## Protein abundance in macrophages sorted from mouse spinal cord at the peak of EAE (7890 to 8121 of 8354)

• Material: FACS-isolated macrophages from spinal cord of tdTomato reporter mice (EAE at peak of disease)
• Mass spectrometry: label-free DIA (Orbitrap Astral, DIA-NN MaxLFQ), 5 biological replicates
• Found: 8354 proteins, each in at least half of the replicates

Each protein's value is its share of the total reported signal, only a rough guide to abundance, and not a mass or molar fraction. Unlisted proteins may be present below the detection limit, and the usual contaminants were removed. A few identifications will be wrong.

Retinol-binding protein 4 (Rbp4) [Q00724]: 0.17 ppm; Bromo adjacent homology domain-containing 1 protein (Bahd1) [Q497V6]: 0.17 ppm, found in 4 of 5; Ral guanine nucleotide dissociation stimulator (Ralgds) [Q03385]: 0.17 ppm; Transcription factor 7-like 2 (Tcf7l2) [Q924A0]: 0.17 ppm, found in 4 of 5; Cytoplasmic dynein 2 intermediate chain 2 (Dync2i2) [Q5U4F6]: 0.17 ppm; Ras-specific guanine nucleotide-releasing factor RalGPS2 (Ralgps2) [Q9ERD6]: 0.17 ppm, found in 4 of 5; Cyclin-dependent kinase 16 (Cdk16) [Q04735]: 0.17 ppm, found in 4 of 5; E3 ubiquitin-protein ligase SIAH1A (Siah1a) [P61092]: 0.17 ppm, found in 4 of 5; Alpha-(1,3)-fucosyltransferase 4 (Fut4) [Q11127]: 0.17 ppm; Tubulin polyglutamylase complex subunit 1 (Tpgs1) [Q99MS8]: 0.17 ppm; Coiled-coil domain-containing protein 137 (Ccdc137) [Q8R0K4]: 0.17 ppm; Protein orai-3 (Orai3) [Q6P8G8]: 0.17 ppm, found in 4 of 5.
Centrosomal protein of 55 kDa (Cep55) [Q8BT07]: 0.16 ppm, found in 3 of 5; Toll-like receptor 5 (Tlr5) [Q9JLF7]: 0.16 ppm; Uroporphyrinogen-III synthase (Uros) [P51163]: 0.16 ppm, found in 4 of 5; Solute carrier family 2, facilitated glucose transporter member 9 (Slc2a9) [Q3T9X0]: 0.16 ppm, found in 4 of 5; Palmitoyltransferase ZDHHC18 (Zdhhc18) [Q5Y5T2]: 0.16 ppm; Zinc finger protein 346 (Znf346) [Q9R0B7]: 0.16 ppm; Microtubule-associated protein 6 (Map6) [Q7TSJ2]: 0.16 ppm, found in 4 of 5; NAD(P)H dehydrogenase [quinone] 1 (Nqo1) [Q64669]: 0.16 ppm, found in 3 of 5; UPF0524 protein C3orf70 homolog (Q6GQU0): 0.16 ppm, found in 3 of 5; CD302 antigen (Cd302) [Q9DCG2]: 0.16 ppm, found in 4 of 5; Mitochondrial tRNA methylthiotransferase CDK5RAP1 (Cdk5rap1) [Q8BTW8]: 0.16 ppm, found in 4 of 5; FK506-binding protein-like (Fkbpl) [O35450]: 0.16 ppm, found in 3 of 5.
Uncharacterized protein C1orf50 homolog (Q5EBG8): 0.16 ppm, found in 3 of 5; R3H and coiled-coil domain-containing protein 1 (R3hcc1) [Q8BSI6]: 0.16 ppm, found in 4 of 5; Intraflagellar transport protein 25 homolog (Ift25) [Q9D6H2]: 0.16 ppm; Putative RNA polymerase II subunit B1 CTD phosphatase Rpap2 (Rpap2) [Q8VC34]: 0.16 ppm, found in 4 of 5; UBX domain-containing protein 2A (Ubxn2a) [Q99KJ0]: 0.16 ppm, found in 3 of 5; Serine/threonine-protein kinase Nek3 (Nek3) [Q9R0A5]: 0.16 ppm; PR domain zinc finger protein 15 (Prdm15) [E9Q8T2]: 0.16 ppm; Cyclin-dependent kinase 2-interacting protein (Cinp) [Q9D0V8]: 0.16 ppm, found in 3 of 5; Ubiquitin carboxyl-terminal hydrolase 1 (Usp1) [Q8BJQ2]: 0.16 ppm; Tyrosine-protein kinase ABL2 (Abl2) [Q4JIM5]: 0.16 ppm; Centromere protein K (Cenpk) [Q9ESN5]: 0.16 ppm, found in 4 of 5; Peroxisomal membrane protein 11C (Pex11g) [Q6P6M5]: 0.16 ppm, found in 4 of 5.
40S small subunit processome assembly factor 1 (Fsaf1) [Q8CIL4]: 0.15 ppm; DnaJ homolog subfamily C member 15 (Dnajc15) [Q78YY6]: 0.15 ppm; MICAL-like protein 2 (Micall2) [Q3TN34]: 0.15 ppm, found in 4 of 5; Growth arrest-specific protein 6 (Gas6) [Q61592]: 0.15 ppm, found in 3 of 5; Periaxin (Prx) [O55103]: 0.15 ppm, found in 4 of 5; Mediator of RNA polymerase II transcription subunit 30 (Med30) [Q9CQI9]: 0.15 ppm, found in 4 of 5; Intraflagellar transport protein 122 homolog (Ift122) [Q6NWV3]: 0.15 ppm; Adipocyte-related X-chromosome expressed sequence 1 (Arxes1/Arxes2) [C0HK79]: 0.15 ppm, found in 4 of 5; SUN domain-containing ossification factor (Suco) [Q8C341]: 0.15 ppm; C2 domain-containing protein 3 (C2cd3) [Q52KB6]: 0.15 ppm; Protein AF-9 (Mllt3) [A2AM29]: 0.15 ppm; Stimulated by retinoic acid gene 6 protein-like (Stra6l) [Q9DBN1]: 0.15 ppm, found in 4 of 5.
Ataxin-7-like protein 3 (Atxn7l3) [A2AWT3]: 0.15 ppm, found in 4 of 5; Prostacyclin receptor (Ptgir) [P43252]: 0.15 ppm; TBC1 domain family member 25 (Tbc1d25) [A1A5B6]: 0.15 ppm; Dual specificity calcium/calmodulin-dependent 3',5'-cyclic nucleotide phosphodiesterase 1B (Pde1b) [Q01065]: 0.15 ppm; Zinc finger protein 518A (Znf518a) [B2RRF6]: 0.15 ppm, found in 4 of 5; Macrophage immunometabolism regulator (Macir) [Q8VEB3]: 0.15 ppm, found in 4 of 5; Protein tyrosine phosphatase type IVA 3 (Ptp4a3) [Q9D658]: 0.15 ppm, found in 3 of 5; Adenylate cyclase type 9 (Adcy9) [P51830]: 0.15 ppm; Structure-specific endonuclease subunit SLX1 (Slx1b) [Q8BX32]: 0.15 ppm; Histone-lysine N-methyltransferase ASH1L (Ash1l) [Q99MY8]: 0.15 ppm, found in 4 of 5; Beta-galactoside alpha-2,6-sialyltransferase 1 (St6gal1) [Q64685]: 0.15 ppm, found in 4 of 5; Death domain-containing membrane protein NRADD (Nradd) [Q8CJ26]: 0.15 ppm, found in 3 of 5.
N-acyl-phosphatidylethanolamine-hydrolyzing phospholipase D (Napepld) [Q8BH82]: 0.15 ppm; Protein LBH (Lbh) [Q9CX60]: 0.15 ppm, found in 4 of 5; Calcium and integrin-binding protein 1 (Cib1) [Q9Z0F4]: 0.15 ppm, found in 4 of 5; Protein MMS22-like (Mms22l) [B1AUR6]: 0.15 ppm, found in 4 of 5; Cyclic AMP-dependent transcription factor ATF-6 alpha (Atf6) [F6VAN0]: 0.15 ppm, found in 3 of 5; Zinc finger HIT domain-containing protein 2 (Znhit2) [Q9QY66]: 0.15 ppm, found in 4 of 5; DNA polymerase epsilon subunit 2 (Pole2) [O54956]: 0.15 ppm; N-acetylglucosaminyl-phosphatidylinositol de-N-acetylase (Pigl) [Q5SX19]: 0.14 ppm; Gem-associated protein 7 (Gemin7) [Q9CWY4]: 0.14 ppm, found in 4 of 5; ADP-ribosylation factor-like protein 13B (Arl13b) [Q640N2]: 0.14 ppm; Nephrocystin-3 (Nphp3) [Q7TNH6]: 0.14 ppm; Interferon-induced protein 44 (Ifi44) [Q8BV66]: 0.14 ppm, found in 4 of 5.
Zinc finger protein 366 (Znf366) [Q6NS86]: 0.14 ppm, found in 3 of 5; JmjC domain-containing protein 8 (Jmjd8) [Q3TA59]: 0.14 ppm; Ubiquitin-conjugating enzyme E2 S (Ube2s) [Q921J4]: 0.14 ppm, found in 3 of 5; Rho GTPase-activating protein 6 (Arhgap6) [O54834]: 0.14 ppm; Echinoderm microtubule-associated protein-like 1 (Eml1) [Q05BC3]: 0.14 ppm, found in 3 of 5; Mitochondrial S-adenosylmethionine carrier protein (Slc25a26) [Q5U680]: 0.14 ppm; Ankyrin repeat domain-containing protein 49 (Ankrd49) [Q8VE42]: 0.14 ppm; Serine protease FAM111A (Fam111a) [Q9D2L9]: 0.14 ppm, found in 3 of 5; VPS9 domain-containing protein 1 (Vps9d1) [Q8C190]: 0.14 ppm, found in 3 of 5; Protein PET117 homolog, mitochondrial (Pet117) [P0DJF2]: 0.14 ppm, found in 3 of 5; Dimethyladenosine transferase 2, mitochondrial (Tfb2m) [Q3TL26]: 0.14 ppm; Ubiquitin carboxyl-terminal hydrolase 45 (Usp45) [Q8K387]: 0.14 ppm.
Centromere protein H (Cenph) [Q9QYM8]: 0.14 ppm; U2 small nuclear ribonucleoprotein auxiliary factor 35 kDa subunit-related protein 2-like (Zrsr2-ps1) [Q64707]: 0.14 ppm, found in 3 of 5; Ig heavy chain V region MOPC 47A (P01786): 0.14 ppm; Microtubule-associated tumor suppressor 1 homolog (Mtus1) [Q5HZI1]: 0.14 ppm, found in 4 of 5; Syndecan-4 (Sdc4) [O35988]: 0.14 ppm; Gap junction gamma-2 protein (Gjc2) [Q8BQU6]: 0.13 ppm, found in 3 of 5; USP6 N-terminal-like protein (Usp6nl) [Q80XC3]: 0.13 ppm; IQ calmodulin-binding motif-containing protein 1 (Iqcb1) [Q8BP00]: 0.13 ppm, found in 4 of 5; Ras-related protein Rab-37 (Rab37) [Q9JKM7]: 0.13 ppm; E3 ubiquitin-protein ligase RNF115 (Rnf115) [Q9D0C1]: 0.13 ppm, found in 4 of 5; E3 ubiquitin-protein ligase RAD18 (Rad18) [Q9QXK2]: 0.13 ppm, found in 4 of 5; Serine/threonine-protein kinase LATS2 (Lats2) [Q7TSJ6]: 0.13 ppm, found in 4 of 5.
L-seryl-tRNA(Sec) kinase (Pstk) [Q8BP74]: 0.13 ppm, found in 3 of 5; BTB/POZ domain-containing adapter for CUL3-mediated RhoA degradation protein 1 (Kctd13) [Q8BGV7]: 0.13 ppm, found in 3 of 5; Genetic suppressor element 1 (Gse1) [Q3U3C9]: 0.13 ppm; Zinc finger and BTB domain-containing protein 9 (Zbtb9) [Q8CDC7]: 0.13 ppm, found in 4 of 5; Helicase POLQ-like (Helq) [Q2VPA6]: 0.13 ppm, found in 4 of 5; ATPase PAAT (Paat) [Q9D2Q3]: 0.13 ppm, found in 4 of 5; Regulator of G-protein signaling 2 (Rgs2) [O08849]: 0.13 ppm, found in 3 of 5; Focal adhesion kinase 1 (Ptk2) [P34152]: 0.13 ppm; Fanconi anemia group J protein homolog (Brip1) [Q5SXJ3]: 0.13 ppm, found in 4 of 5; Ig kappa chain V-V region L6 (P01638): 0.12 ppm, found in 4 of 5; Insulin-like growth factor 2 (Igf2) [P09535]: 0.12 ppm, found in 3 of 5; Fibroblast growth factor receptor substrate 2 (Frs2) [Q8C180]: 0.12 ppm, found in 4 of 5.
Ig heavy chain V-III region A4 (P01796): 0.12 ppm, found in 4 of 5; SMC5-SMC6 complex localization factor protein 2 (Slf2) [Q6P9P0]: 0.12 ppm, found in 3 of 5; Potassium voltage-gated channel subfamily A member 3 (Kcna3) [P16390]: 0.12 ppm; Disintegrin and metalloproteinase domain-containing protein 19 (Adam19) [O35674]: 0.12 ppm, found in 4 of 5; Enoyl-CoA hydratase domain-containing protein 3, mitochondrial (Echdc3) [Q9D7J9]: 0.12 ppm; Serine/threonine-protein kinase Sgk1 (Sgk1) [Q9WVC6]: 0.12 ppm; Trinucleotide repeat-containing gene 6A protein (Tnrc6a) [Q3UHK8]: 0.12 ppm, found in 4 of 5; Prolyl hydroxylase EGLN3 (Egln3) [Q91UZ4]: 0.12 ppm, found in 4 of 5; Homeobox protein PKNOX1 (Pknox1) [O70477]: 0.12 ppm; Membrane-bound transcription factor site-1 protease (Mbtps1) [Q9WTZ2]: 0.12 ppm; A-kinase anchor protein 5 (Akap5) [D3YVF0]: 0.12 ppm, found in 4 of 5; Zinc finger and BTB domain-containing protein 46 (Zbtb46) [Q8BID6]: 0.12 ppm, found in 3 of 5.
Heme transporter HRG1 (Slc48a1) [Q9D8M3]: 0.12 ppm; Exonuclease V (Exo5) [Q9CXP9]: 0.12 ppm, found in 3 of 5; Bromodomain and PHD finger-containing protein 3 (Brpf3) [B2KF05]: 0.12 ppm, found in 4 of 5; Cell growth regulator with RING finger domain protein 1 (Cgrrf1) [Q8BMJ7]: 0.12 ppm; Integrin beta-4 (Itgb4) [A2A863]: 0.12 ppm, found in 3 of 5; Kinesin-like protein KIF14 (Kif14) [L0N7N1]: 0.12 ppm, found in 3 of 5; Forkhead box protein N3 (Foxn3) [Q499D0]: 0.12 ppm, found in 4 of 5; FMR1-interacting protein NUFIP1 (Nufip1) [Q9QXX8]: 0.12 ppm, found in 3 of 5; Protein fem-1 homolog A-A (Fem1aa) [Q9Z2G1]: 0.12 ppm; Major prion protein (Prnp) [P04925]: 0.12 ppm, found in 4 of 5; Starch-binding domain-containing protein 1 (Stbd1) [Q8C7E7]: 0.12 ppm; Polyhomeotic-like protein 3 (Phc3) [Q8CHP6]: 0.12 ppm.
Deubiquitinase DESI2 (Desi2) [Q9D291]: 0.12 ppm; Amphiphysin (Amph) [Q7TQF7]: 0.11 ppm, found in 3 of 5; Taperin (Tprn) [A2AI08]: 0.11 ppm, found in 4 of 5; Zinc finger protein 64 (Zfp64) [Q99KE8]: 0.11 ppm, found in 4 of 5; Protein fantom (Rpgrip1l) [Q8CG73]: 0.11 ppm, found in 3 of 5; GTPase IMAP family member 8 (Gimap8) [Q75N62]: 0.11 ppm, found in 4 of 5; Zinc phosphodiesterase ELAC protein 1 (Elac1) [Q8VEB6]: 0.11 ppm, found in 4 of 5; CREB3 regulatory factor (Crebrf) [Q8CDG5]: 0.11 ppm; Bifunctional 3'-5' exonuclease/ATP-dependent helicase WRN (Wrn) [O09053]: 0.11 ppm; V-set and immunoglobulin domain-containing protein 10 (Vsig10) [D3YX43]: 0.11 ppm, found in 4 of 5; Inhibitor of growth protein 2 (Ing2) [Q9ESK4]: 0.11 ppm, found in 4 of 5; Laforin (Epm2a) [Q9WUA5]: 0.11 ppm, found in 4 of 5.
Baculoviral IAP repeat-containing protein 1f (Naip6) [Q9JIB6]: 0.11 ppm, found in 4 of 5; Mediator of RNA polymerase II transcription subunit 8 (Med8) [Q9D7W5]: 0.11 ppm; Josephin-1 (Josd1) [Q9DBJ6]: 0.11 ppm, found in 4 of 5; DNA oxidative demethylase ALKBH2 (Alkbh2) [Q6P6J4]: 0.11 ppm, found in 4 of 5; Pirin (Pir) [Q9D711]: 0.11 ppm, found in 4 of 5; Epidermal growth factor receptor kinase substrate 8-like protein 1 (Eps8l1) [Q8R5F8]: 0.11 ppm, found in 4 of 5; Histone-arginine methyltransferase METTL23 (Mettl23) [A2AA28]: 0.11 ppm, found in 4 of 5; Calcipressin-1 (Rcan1) [Q9JHG6]: 0.1 ppm, found in 4 of 5; Potassium voltage-gated channel subfamily A member 2 (Kcna2) [P63141]: 0.1 ppm, found in 4 of 5; Protein FAM219B (Fam219b) [Q14DQ1]: 0.1 ppm; Leucine-rich repeat-containing protein 75A (Lrrc75a) [Q7TSF4]: 0.1 ppm; Ras-related protein Rab-38 (Rab38) [Q8QZZ8]: 0.1 ppm, found in 3 of 5.
Terminal nucleotidyltransferase 4A (Tent4a) [Q6PB75]: 0.1 ppm; Uncharacterized protein C9orf40 homolog (Q8VCE4): 0.1 ppm, found in 4 of 5; Centromere protein R (Itgb3bp) [Q9CQ82]: 0.1 ppm, found in 3 of 5; N(6)-adenine-specific methyltransferase METTL4 (Mettl4) [Q3U034]: 0.1 ppm, found in 4 of 5; Ras and Rab interactor-like protein (Rinl) [Q80UW3]: 0.1 ppm, found in 4 of 5; mRNA decay activator protein ZFP36 (Zfp36) [P22893]: 0.1 ppm, found in 4 of 5; Protein phosphatase 1E (Ppm1e) [Q80TL0]: 0.1 ppm, found in 4 of 5; All trans-polyprenyl-diphosphate synthase PDSS2 (Pdss2) [Q33DR3]: 0.1 ppm, found in 3 of 5; Coiled-coil domain-containing protein 91 (Ccdc91) [Q9D8L5]: 0.1 ppm, found in 4 of 5; Kinesin heavy chain isoform 5C (Kif5c) [P28738]: 0.1 ppm; Transforming growth factor beta activator LRRC33 (Nrros) [Q8BMT4]: 0.1 ppm; Sentrin-specific protease 5 (Senp5) [Q6NXL6]: 0.1 ppm, found in 4 of 5.
Nucleotide sugar transporter SLC35D2 (Slc35d2) [Q762D5]: 0.099 ppm, found in 4 of 5; Zinc finger protein 511 (Znf511) [Q6P0X2]: 0.099 ppm; Ral guanine nucleotide dissociation stimulator-like 1 (Rgl1) [Q60695]: 0.099 ppm; Methylmalonyl-CoA epimerase, mitochondrial (Mcee) [Q9D1I5]: 0.099 ppm; Epithelial discoidin domain-containing receptor 1 (Ddr1) [Q03146]: 0.099 ppm, found in 3 of 5; Junctional adhesion molecule B (Jam2) [Q9JI59]: 0.098 ppm, found in 3 of 5; Myb/SANT-like DNA-binding domain-containing protein 4 (Msantd4) [Q91YU3]: 0.098 ppm, found in 4 of 5; Tetraspanin-4 (Tspan4) [Q9DCK3]: 0.098 ppm, found in 4 of 5; Leukocyte receptor cluster member 1 homolog (Leng1) [Q9DB98]: 0.098 ppm, found in 4 of 5; Interleukin-21 receptor (Il21r) [Q9JHX3]: 0.097 ppm, found in 4 of 5; Integrin alpha-9 (Itga9) [B8JK39]: 0.096 ppm, found in 4 of 5; Carbonic anhydrase 5B, mitochondrial (Ca5b) [Q9QZA0]: 0.096 ppm, found in 4 of 5.
Bombesin receptor-activated protein C6orf89 homolog (Q99KU6): 0.095 ppm; Rho GTPase-activating protein 28 (Arhgap28) [Q8BN58]: 0.095 ppm, found in 4 of 5; Probable E3 ubiquitin-protein ligase DTX2 (Dtx2) [Q8R3P2]: 0.095 ppm; Metal regulatory transcription factor 1 (Mtf1) [Q07243]: 0.095 ppm, found in 4 of 5; Copine-8 (Cpne8) [Q9DC53]: 0.095 ppm, found in 3 of 5; Protein SHQ1 homolog (Shq1) [Q7TMX5]: 0.094 ppm, found in 4 of 5; Pre-B-cell leukemia transcription factor 3 (Pbx3) [O35317]: 0.094 ppm, found in 4 of 5; Toll/interleukin-1 receptor domain-containing adapter protein (Tirap) [Q99JY1]: 0.094 ppm; Vacuolar protein sorting-associated protein 37C (Vps37c) [Q8R105]: 0.094 ppm, found in 4 of 5; GTPase IMAP family member 9 (Gimap9) [G3X987]: 0.093 ppm; Protein lin-37 homolog (Lin37) [Q9D8N6]: 0.093 ppm, found in 4 of 5; RING finger protein 37 (Ubox5) [Q925F4]: 0.093 ppm, found in 3 of 5.
Beta-1,4-galactosyltransferase 6 (B4galt6) [Q9WVK5]: 0.093 ppm; RNA-binding protein 38 (Rbm38) [Q62176]: 0.092 ppm, found in 4 of 5; NAD-dependent protein lipoamidase sirtuin-4, mitochondrial (Sirt4) [Q8R216]: 0.092 ppm, found in 4 of 5; Zinc finger protein 653 (Znf653) [Q6YND2]: 0.091 ppm, found in 4 of 5; Transducin-like enhancer protein 1 (Tle1) [Q62440]: 0.091 ppm; Protein SFI1 homolog (Sfi1) [Q3UZY0]: 0.091 ppm; Ras-related protein Rab-30 (Rab30) [Q923S9]: 0.09 ppm; Glycerate kinase (Glyctk) [Q8QZY2]: 0.09 ppm, found in 3 of 5; Phosphatidylinositol N-acetylglucosaminyltransferase subunit P (Pigp) [Q9JHG1]: 0.089 ppm, found in 3 of 5; Exocyst complex component 3-like protein 4 (Exoc3l4) [Q6DIA2]: 0.089 ppm, found in 4 of 5; Filamin-binding LIM protein 1 (Fblim1) [Q71FD7]: 0.089 ppm, found in 3 of 5; Mediator of RNA polymerase II transcription subunit 29 (Med29) [Q9DB91]: 0.087 ppm, found in 3 of 5.
Protein broad-minded (Tbc1d32) [Q3URV1]: 0.087 ppm, found in 4 of 5; Pannexin-1 (Panx1) [Q9JIP4]: 0.087 ppm, found in 4 of 5; Angiotensin-converting enzyme (Ace) [P09470]: 0.086 ppm, found in 3 of 5; Transcription factor JunD (Jund) [P15066]: 0.086 ppm; Monocarboxylate transporter 7 (Slc16a6) [B1AT66]: 0.085 ppm; PDZ domain-containing protein 11 (Pdzd11) [Q9CZG9]: 0.085 ppm, found in 3 of 5; Zinc finger protein OZF (Znf146) [Q8BQN6]: 0.085 ppm, found in 3 of 5; Dual specificity protein phosphatase 19 (Dusp19) [Q8K4T5]: 0.084 ppm, found in 3 of 5; AT-rich interactive domain-containing protein 5A (Arid5a) [Q3U108]: 0.083 ppm, found in 4 of 5; Alcohol dehydrogenase 1 (Adh1) [P00329]: 0.083 ppm, found in 4 of 5; BEN domain-containing protein 3 (Bend3) [Q6PAL0]: 0.083 ppm, found in 4 of 5; Tyrosine-protein phosphatase non-receptor type 3 (Ptpn3) [A2ALK8]: 0.083 ppm, found in 3 of 5.
Probable thioesterase PNKD (Pnkd) [Q69ZP3]: 0.082 ppm, found in 4 of 5; Splicing regulator ARVCF (Arvcf) [P98203]: 0.082 ppm, found in 4 of 5; SH2B adapter protein 3 (Sh2b3) [O09039]: 0.081 ppm, found in 4 of 5; Protein S100-A16 (S100a16) [Q9D708]: 0.081 ppm, found in 3 of 5; Actin filament-associated protein 1 (Afap1) [Q80YS6]: 0.081 ppm; ALS2 C-terminal-like protein (Als2cl) [Q60I26]: 0.08 ppm; Oncostatin-M-specific receptor subunit beta (Osmr) [O70458]: 0.08 ppm, found in 3 of 5; Centrosomal protein of 162 kDa (Cep162) [Q6ZQ06]: 0.08 ppm, found in 4 of 5; Adiponectin receptor protein 1 (Adipor1) [Q91VH1]: 0.078 ppm; Vasculin-like protein 1 (Gpbp1l1) [Q6NZP2]: 0.078 ppm, found in 3 of 5; Glucose-fructose oxidoreductase domain-containing protein 2 (Gfod2) [Q9CYH5]: 0.078 ppm, found in 4 of 5; Unconventional myosin-XIX (Myo19) [Q5SV80]: 0.078 ppm.
Protein mono-ADP-ribosyltransferase PARP16 (Parp16) [Q7TMM8]: 0.077 ppm, found in 4 of 5; Dendritic cell-specific transmembrane protein (Dcstamp) [Q7TNJ0]: 0.077 ppm, found in 4 of 5; Serologically defined colon cancer antigen 8 homolog (Sdccag8) [Q80UF4]: 0.077 ppm, found in 3 of 5; GTP-binding protein Di-Ras1 (Diras1) [Q91Z61]: 0.077 ppm, found in 4 of 5.